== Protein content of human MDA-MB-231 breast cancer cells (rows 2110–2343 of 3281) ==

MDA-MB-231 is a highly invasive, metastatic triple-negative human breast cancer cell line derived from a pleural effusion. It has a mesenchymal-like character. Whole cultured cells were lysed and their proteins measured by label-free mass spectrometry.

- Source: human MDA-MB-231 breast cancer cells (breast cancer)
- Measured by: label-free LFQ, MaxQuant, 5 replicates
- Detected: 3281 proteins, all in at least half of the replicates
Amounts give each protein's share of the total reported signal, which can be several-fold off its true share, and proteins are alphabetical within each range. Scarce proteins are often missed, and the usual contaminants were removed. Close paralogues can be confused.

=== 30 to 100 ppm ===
Gene,Accession,Name
AAMP,Q13685,Angio-associated migratory cell protein
AARSD1,Q9BTE6,Alanyl-tRNA editing protein Aarsd1
ABCF3,Q9NUQ8,ATP-binding cassette sub-family F member 3
ABHD16A,O95870,Phosphatidylserine lipase ABHD16A
ACAA1,P09110,"3-ketoacyl-CoA thiolase, peroxisomal"
AK6,Q9Y3D8,Adenylate kinase isoenzyme 6
AKR1C1,Q04828,Aldo-keto reductase family 1 member C1
AMPD2,Q01433,AMP deaminase 2
ANKFY1,Q9P2R3,Rabankyrin-5
AP1S1,P61966,AP-1 complex subunit sigma-1A
AP2A2,O94973,AP-2 complex subunit alpha-2
AP3D1,O14617,AP-3 complex subunit delta-1
APPL1,Q9UKG1,DCC-interacting protein 13-alpha
ARFGAP2,Q8N6H7,ADP-ribosylation factor GTPase-activating protein 2
ARMC9,Q7Z3E5,LisH domain-containing protein ARMC9
ASAH1,Q13510,Acid ceramidase
ATXN2,Q99700,Ataxin-2
BABAM1,Q9NWV8,BRISC and BRCA1-A complex member 1
C17orf75,Q9HAS0,Protein Njmu-R1
CAMK1,Q14012,Calcium/calmodulin-dependent protein kinase type 1
CBL,P22681,E3 ubiquitin-protein ligase CBL
CCDC47,Q96A33,PAT complex subunit CCDC47
CDC73,Q6P1J9,Parafibromin
CEMIP,Q8WUJ3,Cell migration-inducing and hyaluronan-binding protein
CEP170,Q5SW79,Centrosomal protein of 170 kDa
CETN2,P41208,Centrin-2
CFDP1,Q9UEE9,Craniofacial development protein 1
CLUH,O75153,Clustered mitochondria protein homolog
CMAS,Q8NFW8,N-acylneuraminate cytidylyltransferase
CMC1,Q7Z7K0,COX assembly mitochondrial protein homolog
CNOT9,Q92600,CCR4-NOT transcription complex subunit 9
CORO7-PAM16,A0A0A6YYL4,Coronin
COX5B,P10606,"Cytochrome c oxidase subunit 5B, mitochondrial"
COX7A2L,O14548,"Cytochrome c oxidase subunit 7A2-like, mitochondrial"
CPSF1,Q10570,Cleavage and polyadenylation specificity factor subunit 1
CPSF3,Q9UKF6,Cleavage and polyadenylation specificity factor subunit 3
CRAT,P43155,Carnitine O-acetyltransferase
CRNKL1,Q9BZJ0,Crooked neck-like protein 1
CSK,P41240,Tyrosine-protein kinase CSK
CSNK1A1,P48729,Casein kinase I isoform alpha
CSTF3,Q12996,Cleavage stimulation factor subunit 3
CUL1,Q13616,Cullin-1
CWC15,Q9P013,Spliceosome-associated protein CWC15 homolog
CWC27,Q6UX04,Spliceosome-associated protein CWC27 homolog
DCTN3,O75935,Dynactin subunit 3
DDRGK1,Q96HY6,DDRGK domain-containing protein 1
DDX24,Q9GZR7,ATP-dependent RNA helicase DDX24
DHRS7B,Q6IAN0,Dehydrogenase/reductase SDR family member 7B
DHX30,Q7L2E3,ATP-dependent RNA helicase DHX30
DNMBP,Q6XZF7,Dynamin-binding protein
DNTTIP2,Q5QJE6,Deoxynucleotidyltransferase terminal-interacting protein 2
DOCK7,Q96N67,Dedicator of cytokinesis protein 7
DPY30,Q9C005,Protein dpy-30 homolog
EDC4,Q6P2E9,Enhancer of mRNA-decapping protein 4
EIF2D,P41214,Eukaryotic translation initiation factor 2D
ELAC2,Q9BQ52,Zinc phosphodiesterase ELAC protein 2
ELP2,Q6IA86,Elongator complex protein 2
EPN1,Q9Y6I3,Epsin-1
EXOC7,Q9UPT5,Exocyst complex component 7
EXOSC10,Q01780,Exosome complex component 10
EXOSC2,Q13868,Exosome complex component RRP4
EXOSC3,Q9NQT5,Exosome complex component RRP40
EXOSC6,Q5RKV6,Exosome complex component MTR3
EXOSC8,Q96B26,Exosome complex component RRP43
FAF1,Q9UNN5,FAS-associated factor 1
FAM91A1,Q658Y4,Protein FAM91A1
FBP1,P09467,"Fructose-1,6-bisphosphatase 1"
FHL3,Q13643,Four and a half LIM domains protein 3
FIP1L1,Q6UN15,Pre-mRNA 3'-end-processing factor FIP1
FLOT2,Q14254,Flotillin-2
FNDC3B,Q53EP0,Fibronectin type III domain-containing protein 3B
FUCA1,P04066,Tissue alpha-L-fucosidase
GALNT7,Q86SF2,N-acetylgalactosaminyltransferase 7
GBF1,Q92538,Golgi-specific brefeldin A-resistance guanine nucleotide exchange factor 1
GNE,Q9Y223,Bifunctional UDP-N-acetylglucosamine 2-epimerase/N-acetylmannosamine kinase
GOLGA4,Q13439,Golgin subfamily A member 4
GOLGB1,Q14789,Golgin subfamily B member 1
GOLM1,Q8NBJ4,Golgi membrane protein 1
GPAT3,Q53EU6,Glycerol-3-phosphate acyltransferase 3
GRN,P28799,Progranulin
GSK3A,P49840,Glycogen synthase kinase-3 alpha
GTF2F1,P35269,General transcription factor IIF subunit 1
H6PD,O95479,GDH/6PGL endoplasmic bifunctional protein
HGH1,Q9BTY7,Protein HGH1 homolog
HLA-B,P01889,"HLA class I histocompatibility antigen, B alpha chain"
HNRNPLL,Q8WVV9,Heterogeneous nuclear ribonucleoprotein L-like
HSPA14,Q0VDF9,Heat shock 70 kDa protein 14
HSPE1-MOB4,S4R3N1,"10 kDa heat shock protein, mitochondrial"
IDH2,P48735,"Isocitrate dehydrogenase [NADP], mitochondrial"
IDH3G,P51553,"Isocitrate dehydrogenase [NAD] subunit gamma, mitochondrial"
IDI1,Q13907,Isopentenyl-diphosphate Delta-isomerase 1
IKBKG,Q9Y6K9,NF-kappa-B essential modulator
IMPDH1,P20839,Inosine-5'-monophosphate dehydrogenase 1
IPO4,Q8TEX9,Importin-4
IRF3,Q14653,Interferon regulatory factor 3
ITGB5,P18084,Integrin beta-5
KIF2A,O00139,Kinesin-like protein KIF2A
KIF2C,Q99661,Kinesin-like protein KIF2C
KRI1,Q8N9T8,Protein KRI1 homolog
L1CAM,P32004,Neural cell adhesion molecule L1
LACTB,P83111,"Serine beta-lactamase-like protein LACTB, mitochondrial"
LAMTOR1,Q6IAA8,Ragulator complex protein LAMTOR1
LANCL1,O43813,Glutathione S-transferase LANCL1
LANCL2,Q9NS86,LanC-like protein 2
LAS1L,Q9Y4W2,Ribosomal biogenesis protein LAS1L
LDLR,P01130,Low-density lipoprotein receptor
LSS,P48449,Lanosterol synthase
LUZP1,Q86V48,Leucine zipper protein 1
LYPLA1,O75608,Acyl-protein thioesterase 1
LZTFL1,Q9NQ48,Leucine zipper transcription factor-like protein 1
MACROD1,Q9BQ69,ADP-ribose glycohydrolase MACROD1
MAN2B1,O00754,Lysosomal alpha-mannosidase
MARCHF5,Q9NX47,E3 ubiquitin-protein ligase MARCHF5
MCMBP,Q9BTE3,Mini-chromosome maintenance complex-binding protein
ME2,P23368,"NAD-dependent malic enzyme, mitochondrial"
MEAK7,Q6P9B6,MTOR-associated protein MEAK7
MPRIP,B9EGI2,Myosin phosphatase Rho-interacting protein
MRPL22,Q9NWU5,Large ribosomal subunit protein uL22m
MRPL3,P09001,Large ribosomal subunit protein uL3m
MRPS26,Q9BYN8,Small ribosomal subunit protein mS26
MRPS34,P82930,Small ribosomal subunit protein mS34
MRRF,Q96E11,"Ribosome-recycling factor, mitochondrial"
MTHFD1L,Q6UB35,"Monofunctional C1-tetrahydrofolate synthase, mitochondrial"
MTREX,P42285,Exosome RNA helicase MTR4
MTX1,Q13505,Metaxin-1
MYO18A,Q92614,Unconventional myosin-XVIIIa
NACC1,Q96RE7,Nucleus accumbens-associated protein 1
NDUFA13,Q9P0J0,NADH dehydrogenase [ubiquinone] 1 alpha subcomplex subunit 13
NDUFA8,P51970,NADH dehydrogenase [ubiquinone] 1 alpha subcomplex subunit 8
NDUFS4,O43181,"NADH dehydrogenase [ubiquinone] iron-sulfur protein 4, mitochondrial"
NEK9,Q8TD19,Serine/threonine-protein kinase Nek9
NES,P48681,Nestin
NFKB2,Q00653,Nuclear factor NF-kappa-B p100 subunit
NHP2,Q9NX24,H/ACA ribonucleoprotein complex subunit 2
NOP10,Q9NPE3,H/ACA ribonucleoprotein complex subunit 3
NPC1,O15118,NPC intracellular cholesterol transporter 1
NQO2,P16083,Ribosyldihydronicotinamide dehydrogenase [quinone]
NRBP1,Q9UHY1,Nuclear receptor-binding protein
NUFIP2,Q7Z417,FMR1-interacting protein NUFIP2
NUP214,P35658,Nuclear pore complex protein Nup214
NUP43,Q8NFH3,Nucleoporin Nup43
NUP50,Q9UKX7,Nuclear pore complex protein Nup50
NUP85,Q9BW27,Nuclear pore complex protein Nup85
NXN,Q6DKJ4,Nucleoredoxin
OSTF1,Q92882,Osteoclast-stimulating factor 1
PCYT2,Q99447,Ethanolamine-phosphate cytidylyltransferase
PDCD4,Q53EL6,Programmed cell death protein 4
PDCL3,Q9H2J4,Phosducin-like protein 3
PDS5B,Q9NTI5,Sister chromatid cohesion protein PDS5 homolog B
PELO,Q9BRX2,Protein pelota homolog
PEX14,O75381,Peroxisomal membrane protein PEX14
PFKM,P08237,"ATP-dependent 6-phosphofructokinase, muscle type"
PFN2,G5E9Q6,Profilin
PIK3C3,Q8NEB9,Phosphatidylinositol 3-kinase catalytic subunit type 3
PITPNA,Q00169,Phosphatidylinositol transfer protein alpha isoform
PKP2,A0A8V8TPU9,Plakophilin-2
PLXNB2,O15031,Plexin-B2
PMVK,Q15126,Phosphomevalonate kinase
POLD2,P49005,DNA polymerase delta subunit 2
POLR2A,P24928,DNA-directed RNA polymerase II subunit RPB1
POLR2C,P19387,DNA-directed RNA polymerase II subunit RPB3
PPID,Q08752,Peptidyl-prolyl cis-trans isomerase D
PPIE,Q9UNP9,Peptidyl-prolyl cis-trans isomerase E
PPL,O60437,Periplakin
PPP1R13L,Q8WUF5,RelA-associated inhibitor
PPP4R1,Q8TF05,Serine/threonine-protein phosphatase 4 regulatory subunit 1
PPP6R1,Q9UPN7,Serine/threonine-protein phosphatase 6 regulatory subunit 1
PQBP1,O60828,Polyglutamine-binding protein 1
PRP4K,Q13523,Serine/threonine-protein kinase PRP4 homolog
PRPSAP1,Q14558,Phosphoribosyl pyrophosphate synthase-associated protein 1
PRRC1,Q96M27,Protein PRRC1
PTDSS1,P48651,Phosphatidylserine synthase 1
PTGES2,Q9H7Z7,Prostaglandin E synthase 2
PTK7,Q13308,Inactive tyrosine-protein kinase 7
PTPN23,Q9H3S7,Tyrosine-protein phosphatase non-receptor type 23
QKI,Q96PU8,KH domain-containing RNA-binding protein QKI
RAB23,Q9ULC3,Ras-related protein Rab-23
RAB32,Q13637,Ras-related protein Rab-32
RABGAP1,Q9Y3P9,Rab GTPase-activating protein 1
RAD21,O60216,Double-strand-break repair protein rad21 homolog
RECQL,P46063,ATP-dependent DNA helicase Q1
RFC1,P35251,Replication factor C subunit 1
RFTN1,Q14699,Raftlin
RNF213,Q63HN8,E3 ubiquitin-protein ligase RNF213
RP2,O75695,Protein XRP2
RPS6KA1,Q15418,Ribosomal protein S6 kinase alpha-1
RRP15,Q9Y3B9,RRP15-like protein
RTF2,Q9BY42,Replication termination factor 2
SAAL1,Q96ER3,Protein SAAL1
SARS2,Q9NP81,"Serine--tRNA ligase, mitochondrial"
SEPHS1,P49903,"Selenide, water dikinase 1"
SETD7,Q8WTS6,Histone-lysine N-methyltransferase SETD7
SHMT1,P34896,"Serine hydroxymethyltransferase, cytosolic"
SKIC8,Q9GZS3,Superkiller complex protein 8
SLC30A1,Q9Y6M5,Proton-coupled zinc antiporter SLC30A1
SLC35E1,Q96K37,Solute carrier family 35 member E1
SLC43A3,Q8NBI5,Equilibrative nucleobase transporter 1
SMARCA4,P51532,SWI/SNF-related matrix-associated actin-dependent regulator of chromatin subfamily A member 4
SMG6,Q86US8,Telomerase-binding protein EST1A
SPC24,Q8NBT2,Kinetochore protein Spc24
SRP19,P09132,Signal recognition particle 19 kDa protein
STAM2,O75886,Signal transducing adapter molecule 2
STK24,Q9Y6E0,Serine/threonine-protein kinase 24
SUN2,Q9UH99,SUN domain-containing protein 2
SUPT6H,Q7KZ85,Transcription elongation factor SPT6
TBC1D13,Q9NVG8,TBC1 domain family member 13
TBCE,Q15813,Tubulin-specific chaperone E
TBL3,Q12788,Transducin beta-like protein 3
THEM6,Q8WUY1,Protein THEM6
TLE3,Q04726,Transducin-like enhancer protein 3
TNPO3,Q9Y5L0,Transportin-3
TOLLIP,Q9H0E2,Toll-interacting protein
TRAM1,Q15629,Translocating chain-associated membrane protein 1
TRIP13,Q15645,Pachytene checkpoint protein 2 homolog
TRIP6,Q15654,Thyroid receptor-interacting protein 6
TRIR,Q9BQ61,Telomerase RNA component interacting RNase
TSPO,P30536,Translocator protein
TST,Q16762,Thiosulfate sulfurtransferase
TXNIP,Q9H3M7,Thioredoxin-interacting protein
UBE2O,Q9C0C9,(E3-independent) E2 ubiquitin-conjugating enzyme
UBE2T,Q9NPD8,Ubiquitin-conjugating enzyme E2 T
UBE3C,Q15386,Ubiquitin-protein ligase E3C
UBXN4,Q92575,UBX domain-containing protein 4
UBXN7,O94888,UBX domain-containing protein 7
UFD1,Q92890,Ubiquitin recognition factor in ER-associated degradation protein 1
WDR18,Q9BV38,WD repeat-containing protein 18
WDR26,Q9H7D7,WD repeat-containing protein 26
WDR36,Q8NI36,WD repeat-containing protein 36
WNK1,Q9H4A3,Serine/threonine-protein kinase WNK1
WRNIP1,Q96S55,ATPase WRNIP1
YTHDF3,Q7Z739,YTH domain-containing family protein 3
ZC3H14,Q6PJT7,Zinc finger CCCH domain-containing protein 14
ZC3H15,Q8WU90,Zinc finger CCCH domain-containing protein 15
ZFP91,Q96JP5,E3 ubiquitin-protein ligase ZFP91